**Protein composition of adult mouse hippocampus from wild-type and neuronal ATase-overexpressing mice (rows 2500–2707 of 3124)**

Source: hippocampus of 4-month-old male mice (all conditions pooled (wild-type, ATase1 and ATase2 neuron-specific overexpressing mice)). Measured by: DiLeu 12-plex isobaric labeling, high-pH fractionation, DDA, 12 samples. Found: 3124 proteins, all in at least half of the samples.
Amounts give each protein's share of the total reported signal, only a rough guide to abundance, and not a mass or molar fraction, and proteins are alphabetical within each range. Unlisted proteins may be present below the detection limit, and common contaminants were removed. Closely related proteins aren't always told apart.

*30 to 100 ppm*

| symbol | protein |
| --- | --- |
| Abcb8 | Mitochondrial potassium channel ATP-binding subunit |
| Abcd3 | ATP-binding cassette sub-family D member 3 |
| Abhd14b | Putative protein-lysine deacylase ABHD14B |
| Acaca | Acetyl-CoA carboxylase 1 |
| Acadsb | Short/branched chain specific acyl-CoA dehydrogenase, mitochondrial |
| Acin1 | Apoptotic chromatin condensation inducer in the nucleus |
| Acp1 | Low molecular weight phosphotyrosine protein phosphatase |
| Adam10 | Disintegrin and metalloproteinase domain-containing protein 10 |
| Adpgk | ADP-dependent glucokinase |
| Agpat1 | 1-acyl-sn-glycerol-3-phosphate acyltransferase alpha |
| Alpl | Alkaline phosphatase, tissue-nonspecific isozyme |
| Ankib1 | Ankyrin repeat and IBR domain-containing protein 1 |
| Ankrd13d | Ankyrin repeat domain-containing protein 13D |
| Apex1 | DNA repair nuclease/redox regulator APEX1 |
| Apip | Methylthioribulose-1-phosphate dehydratase |
| Arfgap2 | ADP-ribosylation factor GTPase-activating protein 2 |
| Arhgap12 | Rho GTPase-activating protein 12 |
| Arhgef6 | Rho guanine nucleotide exchange factor 6 |
| Arih1 | E3 ubiquitin-protein ligase ARIH1 |
| Asns | Asparagine synthetase [glutamine-hydrolyzing] |
| Ate1 | Arginyl-tRNA--protein transferase 1 |
| Atp5mj | ATP synthase F(0) complex subunit j, mitochondrial |
| Bckdha | 2-oxoisovalerate dehydrogenase subunit alpha, mitochondrial |
| Bcs1l | Mitochondrial chaperone BCS1 |
| Bid | BH3-interacting domain death agonist |
| Bola1 | BolA-like protein 1 |
| Ca4 | Carbonic anhydrase 4 |
| Cacnb3 | Voltage-dependent L-type calcium channel subunit beta-3 |
| Cars2 | Probable cysteine--tRNA ligase, mitochondrial |
| Cbarp | Voltage-dependent calcium channel beta subunit-associated regulatory protein |
| Cbx3 | Chromobox protein homolog 3 |
| Ccsap | Centriole, cilia and spindle-associated protein |
| Ccz1 | Vacuolar fusion protein CCZ1 homolog |
| Cep131 | Centrosomal protein of 131 kDa |
| Cfap418 | Cilia- and flagella-associated protein 418 |
| Chl1 | Neural cell adhesion molecule L1-like protein |
| Ciao1 | Probable cytosolic iron-sulfur protein assembly protein CIAO1 |
| Cirbp | Cold-inducible RNA-binding protein |
| Cnnm2 | Metal transporter CNNM2 |
| Cnr1 | Cannabinoid receptor 1 |
| Cpne5 | Copine-5 |
| Cracd | Capping protein-inhibiting regulator of actin dynamics |
| Ctsz | Cathepsin Z |
| Dars2 | Aspartate--tRNA ligase, mitochondrial |
| Dennd11 | DENN domain-containing protein 11 |
| Dhdh | Trans-1,2-dihydrobenzene-1,2-diol dehydrogenase |
| Dhx30 | ATP-dependent RNA helicase DHX30 |
| Diaph1 | Protein diaphanous homolog 1 |
| Dis3l2 | DIS3-like exonuclease 2 |
| Dnajc16 | DnaJ homolog subfamily C member 16 |
| Dtx3 | Probable E3 ubiquitin-protein ligase DTX3 |
| Dzank1 | Double zinc ribbon and ankyrin repeat-containing protein 1 |
| Eef1e1 | Eukaryotic translation elongation factor 1 epsilon-1 |
| Eefsec | Selenocysteine-specific elongation factor |
| Eif2b5 | Translation initiation factor eIF2B subunit epsilon |
| Eif5b | Eukaryotic translation initiation factor 5B |
| Ephx4 | Epoxide hydrolase 4 |
| Erbin | Erbin |
| Etfb | Electron transfer flavoprotein subunit beta |
| Fabp3 | Fatty acid-binding protein, heart |
| Fdxr | NADPH:adrenodoxin oxidoreductase, mitochondrial |
| Fgb | Fibrinogen beta chain |
| Fgg | Fibrinogen gamma chain |
| Fibcd1 | Fibrinogen C domain-containing protein 1 |
| Fig4 | Polyphosphoinositide phosphatase |
| Flad1 | FAD synthase |
| Fsd1l | FSD1-like protein |
| Gabrb3 | Gamma-aminobutyric acid receptor subunit beta-3 |
| Gbp6/Gbp3/Gbp4/… | Guanylate-binding protein 6 |
| Gcdh | Glutaryl-CoA dehydrogenase, mitochondrial |
| Gclc | Glutamate--cysteine ligase catalytic subunit |
| Gga1 | ADP-ribosylation factor-binding protein GGA1 |
| Gid8 | Glucose-induced degradation protein 8 homolog |
| Gpt2 | Alanine aminotransferase 2 |
| Hdac4 | Histone deacetylase 4 |
| Hmgcs1 | Hydroxymethylglutaryl-CoA synthase, cytoplasmic |
| Hspb1 | Heat shock protein beta-1 |
| Ift81 | Intraflagellar transport protein 81 homolog |
| Ilk | Scaffold protein ILK |
| Inpp5f | Phosphatidylinositide phosphatase SAC2 |
| Inpp5j | Phosphatidylinositol 4,5-bisphosphate 5-phosphatase A |
| Ints7 | Integrator complex subunit 7 |
| Itgb1 | Integrin beta-1 |
| Jakmip3 | Janus kinase and microtubule-interacting protein 3 |
| Kazn | Kazrin |
| Kcna3 | Potassium voltage-gated channel subfamily A member 3 |
| Kif3c | Kinesin-like protein KIF3C |
| Klhl26 | Kelch-like protein 26 |
| Krt8 | Keratin, type II cytoskeletal 8 |
| Lamp1 | Lysosome-associated membrane glycoprotein 1 |
| Lemd2 | LEM domain-containing protein 2 |
| Lnpep | Leucyl-cystinyl aminopeptidase |
| Ltn1 | E3 ubiquitin-protein ligase listerin |
| Map4k4 | Mitogen-activated protein kinase kinase kinase kinase 4 |
| Map7 | Ensconsin |
| Mast1 | Microtubule-associated serine/threonine-protein kinase 1 |
| Mbd3 | Methyl-CpG-binding domain protein 3 |
| Mdga1 | MAM domain-containing glycosylphosphatidylinositol anchor protein 1 |
| Mrpl19 | Large ribosomal subunit protein bL19m |
| Mrtfa | Myocardin-related transcription factor A |
| Mtap | S-methyl-5'-thioadenosine phosphorylase |
| Mycbp2 | E3 ubiquitin-protein ligase MYCBP2 |
| Naprt | Nicotinate phosphoribosyltransferase |
| Ndufaf4 | NADH dehydrogenase [ubiquinone] 1 alpha subcomplex assembly factor 4 |
| Nek9 | Serine/threonine-protein kinase Nek9 |
| Neu1 | Sialidase-1 |
| Nlrx1 | NLR family member X1 |
| Nptxr | Neuronal pentraxin receptor |
| Nr2f2/Nr2f1 | COUP transcription factor 2 |
| Nt5c2 | Cytosolic purine 5'-nucleotidase |
| Nt5c3b | 7-methylguanosine phosphate-specific 5'-nucleotidase |
| Nucb2 | Nucleobindin-2 |
| Nyap1 | Neuronal tyrosine-phosphorylated phosphoinositide-3-kinase adapter 1 |
| Obsl1 | Obscurin-like protein 1 |
| Ogfr | Opioid growth factor receptor |
| Opa3 | Optic atrophy 3 protein homolog |
| Oxsr1 | Serine/threonine-protein kinase OSR1 |
| Pcyox1l | Prenylcysteine oxidase 1-like |
| Pde1a/Pde1c | Dual specificity calcium/calmodulin-dependent 3',5'-cyclic nucleotide phosphodiesterase 1A |
| Pde4d | 3',5'-cyclic-AMP phosphodiesterase 4D |
| Pdxdc1 | Pyridoxal-dependent decarboxylase domain-containing protein 1 |
| Pgam5 | Serine/threonine-protein phosphatase PGAM5, mitochondrial |
| Pgbd5 | PiggyBac transposable element-derived protein 5 |
| Phf5a | PHD finger-like domain-containing protein 5A |
| Phkg2 | Phosphorylase b kinase gamma catalytic chain, liver/testis isoform |
| Phospho1 | Phosphoethanolamine/phosphocholine phosphatase |
| Pick1 | PRKCA-binding protein |
| Pigt | GPI-anchor transamidase component PIGT |
| Pitpnb | Phosphatidylinositol transfer protein beta isoform |
| Pitpnc1 | Cytoplasmic phosphatidylinositol transfer protein 1 |
| Pja2 | E3 ubiquitin-protein ligase Praja-2 |
| Pkia | cAMP-dependent protein kinase inhibitor alpha |
| Pkp2 | Plakophilin-2 |
| Plcb3 | 1-phosphatidylinositol 4,5-bisphosphate phosphodiesterase beta-3 |
| Plekhb1 | Pleckstrin homology domain-containing family B member 1 |
| Plpp3 | Phospholipid phosphatase 3 |
| Polr2a | DNA-directed RNA polymerase II subunit RPB1 |
| Ppib | Peptidyl-prolyl cis-trans isomerase B |
| Prdx4 | Peroxiredoxin-4 |
| Preb | Guanine nucleotide-exchange factor SEC12 |
| Prkci | Protein kinase C iota type |
| Prpsap1 | Phosphoribosyl pyrophosphate synthase-associated protein 1 |
| Pten | Phosphatidylinositol 3,4,5-trisphosphate 3-phosphatase and dual-specificity protein phosphatase PTEN |
| Ptpn1 | Tyrosine-protein phosphatase non-receptor type 1 |
| Ptpre | Receptor-type tyrosine-protein phosphatase epsilon |
| Rab12 | Ras-related protein Rab-12 |
| Rab31 | Ras-related protein Rab-31 |
| Rab3a | Ras-related protein Rab-3A |
| Rad23b | UV excision repair protein RAD23 homolog B |
| Rbmx | RNA-binding motif protein, X chromosome |
| Rdh14 | Retinol dehydrogenase 14 |
| Rexo2 | Oligoribonuclease, mitochondrial |
| Rhob | Rho-related GTP-binding protein RhoB |
| Ripor1 | Rho family-interacting cell polarization regulator 1 |
| Rp2 | Protein XRP2 |
| Rpn2 | Dolichyl-diphosphooligosaccharide--protein glycosyltransferase subunit 2 |
| Rps25 | Small ribosomal subunit protein eS25 |
| Rps6ka5 | Ribosomal protein S6 kinase alpha-5 |
| Rps6kb1 | Ribosomal protein S6 kinase beta-1 |
| Rps7 | Small ribosomal subunit protein eS7 |
| Sar1a | Small COPII coat GTPase SAR1A |
| Sardh | Sarcosine dehydrogenase, mitochondrial |
| Sarm1 | NAD(+) hydrolase SARM1 |
| Scn8a | Sodium channel protein type 8 subunit alpha |
| Sdsl | Serine dehydratase-like |
| Seh1l | Nucleoporin SEH1 |
| Sema4b | Semaphorin-4B |
| Serpina3m/Serpina3k/Serpina3c/… | Serine protease inhibitor A3M |
| Slitrk5 | SLIT and NTRK-like protein 5 |
| Slmap | Sarcolemmal membrane-associated protein |
| Smpd2 | Sphingomyelin phosphodiesterase 2 |
| Snw1 | SNW domain-containing protein 1 |
| Srrm2 | Serine/arginine repetitive matrix protein 2 |
| Stk32c | Serine/threonine-protein kinase 32C |
| Stk39 | STE20/SPS1-related proline-alanine-rich protein kinase |
| Syt3 | Synaptotagmin-3 |
| Tbc1d22a | TBC1 domain family member 22A |
| Tbck | TBC domain-containing protein kinase-like protein |
| Tdrd3 | Tudor domain-containing protein 3 |
| Tdrkh | Tudor and KH domain-containing protein |
| Thyn1 | Thymocyte nuclear protein 1 |
| Tjp2 | Tight junction protein 2 |
| Tmed9 | Transmembrane emp24 domain-containing protein 9 |
| Tmem30a | Cell cycle control protein 50A |
| Top3b | DNA topoisomerase 3-beta-1 |
| Tpd52l2 | Tumor protein D54 |
| Trpv2 | Transient receptor potential cation channel subfamily V member 2 |
| Tsc1 | Hamartin |
| Ttc14 | Tetratricopeptide repeat protein 14 |
| Ttc9c | Tetratricopeptide repeat protein 9C |
| Ttl | Tubulin--tyrosine ligase |
| Tub | Tubby protein |
| Tubgcp3 | Gamma-tubulin complex component 3 |
| Tubgcp6 | Gamma-tubulin complex component 6 |
| Uap1l1 | UDP-N-acetylhexosamine pyrophosphorylase-like protein 1 |
| Ube2f | NEDD8-conjugating enzyme UBE2F |
| Ubr3 | E3 ubiquitin-protein ligase UBR3 |
| Ubtf | Nucleolar transcription factor 1 |
| Uchl3/Uchl4 | Ubiquitin carboxyl-terminal hydrolase isozyme L3 |
| Uck1 | Uridine-cytidine kinase 1 |
| Usp11 | Ubiquitin carboxyl-terminal hydrolase 11 |
| Usp19 | Ubiquitin carboxyl-terminal hydrolase 19 |
| Vcam1 | Vascular cell adhesion protein 1 |
| Vps16/Kazn | Vacuolar protein sorting-associated protein 16 homolog |
| Vps36 | Vacuolar protein-sorting-associated protein 36 |
| Vti1a | Vesicle transport through interaction with t-SNAREs homolog 1A |
| Wdr91 | WD repeat-containing protein 91 |
| Xrn1 | 5'-3' exoribonuclease 1 |